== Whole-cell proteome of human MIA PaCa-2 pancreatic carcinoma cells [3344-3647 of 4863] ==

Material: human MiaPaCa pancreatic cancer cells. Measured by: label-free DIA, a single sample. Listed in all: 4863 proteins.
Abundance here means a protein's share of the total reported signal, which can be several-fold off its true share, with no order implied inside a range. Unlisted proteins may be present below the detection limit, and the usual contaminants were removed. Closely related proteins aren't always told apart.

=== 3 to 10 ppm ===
gene,protein name
AAK1,AP2-associated protein kinase 1
AAR2,Protein AAR2 homolog
ABCD1,ATP-binding cassette sub-family D member 1
ACOX1,Peroxisomal acyl-coenzyme A oxidase 1
ADD2,Beta-adducin
AFG2A,ATPase family gene 2 protein homolog A
AIFM2,Ferroptosis suppressor protein 1
AKT1S1,Proline-rich AKT1 substrate 1
AKT2,RAC-beta serine/threonine-protein kinase
ALKBH5,RNA demethylase ALKBH5
ANTXR2,Anthrax toxin receptor 2
ANXA8,Annexin A8
ARFGAP3,ADP-ribosylation factor GTPase-activating protein 3
ARIH1,E3 ubiquitin-protein ligase ARIH1
ARRB1,Beta-arrestin-1
ASDURF,ASNSD1 upstream open reading frame protein
ASF1A,Histone chaperone ASF1A
ASH2L,Set1/Ash2 histone methyltransferase complex subunit ASH2
ATG16L1,Autophagy-related protein 16-1
ATP11A,Phospholipid-transporting ATPase IH
ATPAF1,ATP synthase mitochondrial F1 complex assembly factor 1
BCKDK,Branched-chain alpha-ketoacid dehydrogenase kinase
BCL2L1,Bcl-2-like protein 1
BIRC6,Dual E2 ubiquitin-conjugating enzyme/E3 ubiquitin-protein ligase BIRC6
BNIP1,Vesicle transport protein SEC20
BNIP3L,BCL2/adenovirus E1B 19 kDa protein-interacting protein 3-like
BPHL,Serine hydrolase BPHL
BRK1,Protein BRICK1
C12orf57,Protein C10
CAMK2G,Calcium/calmodulin-dependent protein kinase type II subunit gamma
CARD19,Caspase recruitment domain-containing protein 19
CASP6,Caspase-6
CC2D1A,Coiled-coil and C2 domain-containing protein 1A
CCDC12,Coiled-coil domain-containing protein 12
CCDC137,Coiled-coil domain-containing protein 137
CCDC59,Thyroid transcription factor 1-associated protein 26
CCNK,Cyclin-K
CD320,CD320 antigen
CD46,Membrane cofactor protein
CD82,CD82 antigen
CDC27,Cell division cycle protein 27 homolog
CDC42EP1,Cdc42 effector protein 1
CDCP1,CUB domain-containing protein 1
CDK5,Cyclin-dependent kinase 5
CDKN2AIP,CDKN2A-interacting protein
CDS2,Phosphatidate cytidylyltransferase 2
CEP43,Centrosomal protein 43
CETN2,Centrin-2
CFAP298,Cilia- and flagella-associated protein 298
CHAF1B,Chromatin assembly factor 1 subunit B
CHMP3,Charged multivesicular body protein 3
CHMP7,Charged multivesicular body protein 7
CIT,Citron Rho-interacting kinase
CMIP,C-Maf-inducing protein
CNOT7,CCR4-NOT transcription complex subunit 7
CNTNAP1,Contactin-associated protein 1
COG7,Conserved oligomeric Golgi complex subunit 7
COL1A2,Collagen alpha-2(I) chain
COL6A2,Collagen alpha-2(VI) chain
COL6A3,Collagen alpha-3(VI) chain
COMMD3,COMM domain-containing protein 3
COMMD4,COMM domain-containing protein 4
COMMD9,COMM domain-containing protein 9
CORO1A,Coronin-1A
CRYL1,Lambda-crystallin homolog
CSNK1D,Casein kinase I isoform delta
CST3,Cystatin-C
CTCF,Transcriptional repressor CTCF
DAXX,Death domain-associated protein 6
DCAF1,DDB1- and CUL4-associated factor 1
DCAKD,Dephospho-CoA kinase domain-containing protein
DCHS1,Protocadherin-16
DDX51,ATP-dependent RNA helicase DDX51
DEF6,Differentially expressed in FDCP 6 homolog
DHX8,ATP-dependent RNA helicase DHX8
DIDO1,Death-inducer obliterator 1
DNAH1,Dynein axonemal heavy chain 1
DNAJB4,DnaJ homolog subfamily B member 4
DNAJC10,DnaJ homolog subfamily C member 10
DNMBP,Dynamin-binding protein
DNPH1,5-hydroxymethyl-dUMP N-hydrolase
DPCD,Protein DPCD
DPP7,Dipeptidyl peptidase 2
EEF1AKMT4,EEF1A lysine methyltransferase 4
EEF2K,Eukaryotic elongation factor 2 kinase
EHBP1,EH domain-binding protein 1
EHHADH,Peroxisomal bifunctional enzyme
EIF2AK4,eIF-2-alpha kinase GCN2
EIF2D,Eukaryotic translation initiation factor 2D
EML3,Echinoderm microtubule-associated protein-like 3
EPN2,Epsin-2
EPS8,Epidermal growth factor receptor kinase substrate 8
ERBB2,Receptor tyrosine-protein kinase erbB-2
ERLEC1,Endoplasmic reticulum lectin 1
EXOC7,Exocyst complex component 7
EXOSC9,Exosome complex component RRP45
FAM91A1,Protein FAM91A1
FAR1,Fatty acyl-CoA reductase 1
FASTKD5,"FAST kinase domain-containing protein 5, mitochondrial"
FBXO30,F-box only protein 30
FBXW11,F-box/WD repeat-containing protein 11
FDX1,"Adrenodoxin, mitochondrial"
FKBP14,Peptidyl-prolyl cis-trans isomerase FKBP14
FLAD1,FAD synthase
FRA10AC1,Protein FRA10AC1
FRMPD3,FERM and PDZ domain-containing protein 3
GABPA,GA-binding protein alpha chain
GALK2,N-acetylgalactosamine kinase
GALNT7,N-acetylgalactosaminyltransferase 7
GCC2,GRIP and coiled-coil domain-containing protein 2
GEMIN6,Gem-associated protein 6
GLUL,Glutamine synthetase
GPAA1,GPI-anchor transamidase component GPAA1
GPN1,GPN-loop GTPase 1
GPSM1,G-protein-signaling modulator 1
GPX1,Glutathione peroxidase 1
GSPT2,Eukaryotic peptide chain release factor GTP-binding subunit ERF3B
GTF2A1,Transcription initiation factor IIA subunit 1
GTF2H1,General transcription factor IIH subunit 1
H3-3A,Histone H3.3
HACD2,Very-long-chain (3R)-3-hydroxyacyl-CoA dehydratase 2
HDAC6,Protein deacetylase HDAC6
HDDC2,5'-deoxynucleotidase HDDC2
HGH1,Protein HGH1 homolog
HMMR,Hyaluronan mediated motility receptor
HRAS,GTPase HRas
HSD17B7,3-keto-steroid reductase/17-beta-hydroxysteroid dehydrogenase 7
HSP90AA4P,Putative heat shock protein HSP 90-alpha A4
INTS3,Integrator complex subunit 3
JAM3,Junctional adhesion molecule C
KDSR,3-ketodihydrosphingosine reductase
KNTC1,Kinetochore-associated protein 1
LDLR,Low-density lipoprotein receptor
LENG8,Leukocyte receptor cluster member 8
LNPK,Endoplasmic reticulum junction formation protein lunapark
LPCAT2,Lysophosphatidylcholine acyltransferase 2
LRSAM1,E3 ubiquitin-protein ligase LRSAM1
LSM1,U6 snRNA-associated Sm-like protein LSm1
LSM12,Protein LSM12
LTV1,Protein LTV1 homolog
LUZP1,Leucine zipper protein 1
MAN2B1,Lysosomal alpha-mannosidase
MAOA,Amine oxidase [flavin-containing] A
MAPK9,Mitogen-activated protein kinase 9
MARS2,"Methionine--tRNA ligase, mitochondrial"
MCRIP1,Mapk-regulated corepressor-interacting protein 1
METTL1,tRNA (guanine-N(7)-)-methyltransferase
METTL15,12S rRNA N(4)-cytidine methyltransferase METTL15
MICAL3,[F-actin]-monooxygenase MICAL3
MICU1,"Calcium uptake protein 1, mitochondrial"
MICU2,"Calcium uptake protein 2, mitochondrial"
MIEN1,Migration and invasion enhancer 1
MLLT1,Protein ENL
MMGT1,ER membrane protein complex subunit 5
MOSPD2,Motile sperm domain-containing protein 2
MPP7,MAGUK p55 subfamily member 7
MRC2,C-type mannose receptor 2
MRPL34,Large ribosomal subunit protein bL34m
MRPS12,Small ribosomal subunit protein uS12m
MRPS24,Small ribosomal subunit protein uS3m
MSH3,DNA mismatch repair protein Msh3
MT-CO3,Cytochrome c oxidase subunit 3
MTA3,Metastasis-associated protein MTA3
MTCL1,Microtubule cross-linking factor 1
MTMR6,"Phosphatidylinositol-3,5-bisphosphate 3-phosphatase MTMR6"
MXRA7,Matrix-remodeling-associated protein 7
MYEF2,Myelin expression factor 2
NAA20,N-alpha-acetyltransferase 20
NDRG1,Protein NDRG1
NDUFA6,NADH dehydrogenase [ubiquinone] 1 alpha subcomplex subunit 6
NOP9,Nucleolar protein 9
NPC1,NPC intracellular cholesterol transporter 1
NR2F2,COUP transcription factor 2
NUBP2,Cytosolic Fe-S cluster assembly factor NUBP2
NUDT4,Diphosphoinositol polyphosphate phosphohydrolase 2
NXN,Nucleoredoxin
NXT1,NTF2-related export protein 1
OAS2,2'-5'-oligoadenylate synthase 2
OAS3,2'-5'-oligoadenylate synthase 3
OSGEP,tRNA N6-adenosine threonylcarbamoyltransferase
PAAF1,Proteasomal ATPase-associated factor 1
PAK1,Serine/threonine-protein kinase PAK 1
PALLD,Palladin
PARP14,Protein mono-ADP-ribosyltransferase PARP14
PBRM1,Protein polybromo-1
PCBD2,Pterin-4-alpha-carbinolamine dehydratase 2
PCCA,"Propionyl-CoA carboxylase alpha chain, mitochondrial"
PIEZO1,Piezo-type mechanosensitive ion channel component 1
PIH1D1,PIH1 domain-containing protein 1
PIN1,Peptidyl-prolyl cis-trans isomerase NIMA-interacting 1
PLBD2,Putative phospholipase B-like 2
PLEKHA1,Pleckstrin homology domain-containing family A member 1
PLGRKT,Plasminogen receptor (KT)
PLIN2,Perilipin-2
PLPP1,Phospholipid phosphatase 1
PNISR,Arginine/serine-rich protein PNISR
POLA2,DNA polymerase alpha subunit B
POLR1F,DNA-directed RNA polymerase I subunit RPA43
POLR2F,"DNA-directed RNA polymerases I, II, and III subunit RPABC2"
PPFIA1,Liprin-alpha-1
PPHLN1,Periphilin-1
PPIG,Peptidyl-prolyl cis-trans isomerase G
PPIP5K2,Inositol hexakisphosphate and diphosphoinositol-pentakisphosphate kinase 2
PPP2R5E,Serine/threonine-protein phosphatase 2A 56 kDa regulatory subunit epsilon isoform
PPP3R1,Calcineurin subunit B type 1
PRCC,Proline-rich protein PRCC
PRKD2,Serine/threonine-protein kinase D2
PROCR,Endothelial protein C receptor
PRTFDC1,Phosphoribosyltransferase domain-containing protein 1
PTDSS1,Phosphatidylserine synthase 1
PTGES,Prostaglandin E synthase
PTK7,Inactive tyrosine-protein kinase 7
QNG1,Queuosine 5'-phosphate N-glycosylase/hydrolase
RAB11FIP5,Rab11 family-interacting protein 5
RAB22A,Ras-related protein Rab-22A
RAB34,Ras-related protein Rab-34
RACGAP1,Rac GTPase-activating protein 1
RAI14,Ankycorbin
RANBP9,Ran-binding protein 9
RBFOX1,RNA binding protein fox-1 homolog 1
REEP4,Receptor expression-enhancing protein 4
REPS1,RalBP1-associated Eps domain-containing protein 1
RER1,Protein RER1
RETREG3,Reticulophagy regulator 3
RIOX1,Ribosomal oxygenase 1
RNASEH2A,Ribonuclease H2 subunit A
RNASEH2C,Ribonuclease H2 subunit C
RNF114,E3 ubiquitin-protein ligase RNF114
RNF14,E3 ubiquitin-protein ligase RNF14
ROCK1,Rho-associated protein kinase 1
RPF1,Ribosome production factor 1
RPP40,Ribonuclease P protein subunit p40
RSRC2,Arginine/serine-rich coiled-coil protein 2
RTN4IP1,"NAD(P)H oxidoreductase RTN4IP1, mitochondrial"
RWDD4,RWD domain-containing protein 4
S100A2,Protein S100-A2
SAP130,Histone deacetylase complex subunit SAP130
SCAF4,SR-related and CTD-associated factor 4
SFSWAP,"Splicing factor, suppressor of white-apricot homolog"
SFXN4,Sideroflexin-4
SHPK,Sedoheptulokinase
SLAIN2,SLAIN motif-containing protein 2
SLC12A7,Solute carrier family 12 member 7
SLC25A20,Mitochondrial carnitine/acylcarnitine carrier protein
SLC35E1,Solute carrier family 35 member E1
SLC39A10,Zinc transporter ZIP10
SLC43A3,Equilibrative nucleobase transporter 1
SLC4A1AP,Kanadaptin
SLX9,Ribosome biogenesis protein SLX9 homolog
SMARCD2,SWI/SNF-related matrix-associated actin-dependent regulator of chromatin subfamily D member 2
SMC5,Structural maintenance of chromosomes protein 5
SMC6,Structural maintenance of chromosomes protein 6
SMN1,Survival motor neuron protein
SPAG7,Sperm-associated antigen 7
SRR,Serine racemase
STRA6,Receptor for retinol uptake STRA6
STX18,Syntaxin-18
SUZ12,Polycomb protein SUZ12
TAF7,Transcription initiation factor TFIID subunit 7
TAOK1,Serine/threonine-protein kinase TAO1
TAOK3,Serine/threonine-protein kinase TAO3
TBC1D23,TBC1 domain family member 23
TBC1D5,TBC1 domain family member 5
TBCC,Tubulin-specific chaperone C
TELO2,Telomere length regulation protein TEL2 homolog
TFB1M,"Dimethyladenosine transferase 1, mitochondrial"
TFIP11,Tuftelin-interacting protein 11
THG1L,Probable tRNA(His) guanylyltransferase
TIMM10,Mitochondrial import inner membrane translocase subunit Tim10
TIMP1,Metalloproteinase inhibitor 1
TM9SF1,Transmembrane 9 superfamily member 1
TMEM106B,Transmembrane protein 106B
TMEM245,Transmembrane protein 245
TMEM41B,Transmembrane protein 41B
TPMT,Thiopurine S-methyltransferase
TRABD,TraB domain-containing protein
TRAFD1,TRAF-type zinc finger domain-containing protein 1
TRAPPC4,Trafficking protein particle complex subunit 4
TTC38,Tetratricopeptide repeat protein 38
TTC4,Tetratricopeptide repeat protein 4
TYMP,Thymidine phosphorylase
UBAP2,Ubiquitin-associated protein 2
UBE4B,Ubiquitin conjugation factor E4 B
UCHL1,Ubiquitin carboxyl-terminal hydrolase isozyme L1
VCPIP1,Deubiquitinating protein VCPIP1
VILL,Villin-like protein
VIRMA,Protein virilizer homolog
VPS36,Vacuolar protein-sorting-associated protein 36
VPS51,Vacuolar protein sorting-associated protein 51 homolog
VTI1B,Vesicle transport through interaction with t-SNAREs homolog 1B
WASHC3,WASH complex subunit 3
WDR45B,WD repeat domain phosphoinositide-interacting protein 3
WDR6,tRNA (34-2'-O)-methyltransferase regulator WDR6
WIPI2,WD repeat domain phosphoinositide-interacting protein 2
WIZ,Protein Wiz
XRCC4,DNA repair protein XRCC4
YIF1A,Protein YIF1A
ZCCHC8,Zinc finger CCHC domain-containing protein 8
ZFYVE19,Abscission/NoCut checkpoint regulator
ZMIZ1,Zinc finger MIZ domain-containing protein 1
ZMYM3,Zinc finger MYM-type protein 3
ZNF346,Zinc finger protein 346
ZNF451,E3 SUMO-protein ligase ZNF451
ZNF598,E3 ubiquitin-protein ligase ZNF598